== Caenorhabditis elegans Histidine--tRNA ligase (hars-1) [P34183] ==

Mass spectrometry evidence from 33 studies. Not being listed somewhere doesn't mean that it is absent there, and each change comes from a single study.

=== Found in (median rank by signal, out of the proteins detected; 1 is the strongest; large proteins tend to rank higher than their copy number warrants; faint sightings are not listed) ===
young adult | #470 of 4900 (3 studies, 390 to 840)
embryo | #330 of 1900 (1 study)
whole animal | #510 of 4700 (4 studies, 280 to 740)
dauer larva | #450 of 3100 (1 study)
larva | #520 of 3300 (1 study)
whole body | #680 of 5100 (9 studies, middle half 470 to 770)
gonad | #520 of 2500 (1 study)
gravid adult | #660 of 3400 (1 study)
whole organism | #750 of 4100 (6 studies, 520 to 900)
L4 larva | #830 of 3800 (2 studies, 820 to 830)
intestine | #880 of 2100 (1 study)
adult worm | #880 of 2100 (1 study)
whole worm | #990 of 1400 (1 study)

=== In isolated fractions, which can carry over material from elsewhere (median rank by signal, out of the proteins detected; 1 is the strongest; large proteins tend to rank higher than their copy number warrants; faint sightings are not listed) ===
whole-animal lysate, insoluble fraction | #450 of 2700 (1 study)
whole animal, insoluble fraction | #700 of 3900 (1 study)
whole-animal lysate, soluble fraction | #730 of 4000 (1 study)
L4 larva, mitochondria | #1700 of 5900 (1 study)

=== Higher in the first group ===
insoluble fraction of lysate from non-synchronized hsp-17 deletion Caenorhabditis elegans heated at 37 °C; added Hsp16.2 vs no added chaperone: 1.7x (n=4)
whole day-5 adult Caenorhabditis elegans (smg-1 background strain PD8120) grown at 25°C; D76N β2-microglobulin expression vs control strain: 1.8x (n=3)

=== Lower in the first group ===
whole day 5 adult Caenorhabditis elegans worms; rpn-6 RNAi vs empty vector RNAi: quantified only in Vector RNAi (n=3)

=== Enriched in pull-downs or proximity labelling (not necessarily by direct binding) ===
anti-PID-1 immunoprecipitations from nongravid adult Caenorhabditis elegans extracts; PID-1 immunoprecipitation from wild type vs from pid-1 mutant: 2.3x (n=4)
TurboID proximity-labelling pull-downs from adult Caenorhabditis elegans; TurboID::PRG-1 pull-down vs TurboID::PIE-1 3'UTR control: 4x (n=3)
TurboID proximity-labelling pull-downs from adult Caenorhabditis elegans; TurboID::NPP-14 pull-down vs TurboID::PIE-1 3'UTR control: 2.5x (n=3)

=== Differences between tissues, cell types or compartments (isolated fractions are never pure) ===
Caenorhabditis elegans; gonad vs intestine, single-worm tissue: 2.5x higher (n=6)
Caenorhabditis elegans; gonad vs intestine, tissue pooled from five worms: 1.8x higher (n=4)